Cryptococcus neoformans Triosephosphate isomerase (CNAG_02035)

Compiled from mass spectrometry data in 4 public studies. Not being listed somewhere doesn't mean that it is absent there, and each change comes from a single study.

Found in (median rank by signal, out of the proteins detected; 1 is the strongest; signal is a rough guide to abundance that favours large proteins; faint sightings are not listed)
- cultured cells [rank 180 of 2700 (3 studies, 140 to 270)]

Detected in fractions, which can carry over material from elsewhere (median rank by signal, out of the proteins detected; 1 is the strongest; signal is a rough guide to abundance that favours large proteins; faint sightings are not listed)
- cultured cells, cytoplasm [rank 35 of 820 (1 study)]

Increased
- DMEM at 37°C and 5% CO2 vs YPD at 30°C, wild type — Cryptococcus neoformans KN99 cells — 2.4× (n=4)